**Tc00.1047053509935.20 CSD domain-containing protein in Trypanosoma cruzi**

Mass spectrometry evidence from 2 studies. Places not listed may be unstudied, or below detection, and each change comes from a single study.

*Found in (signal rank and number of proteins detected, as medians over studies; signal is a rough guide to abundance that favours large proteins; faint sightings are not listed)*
epimastigotes  rank 360 of 7500 (1 study)
amastigotes  rank 420 of 4700 (1 study)
cultured cells  rank 580 of 1900 (1 study)
trypomastigotes  rank 840 of 3400 (1 study)
cultured cells  rank 980 of 1900 (1 study)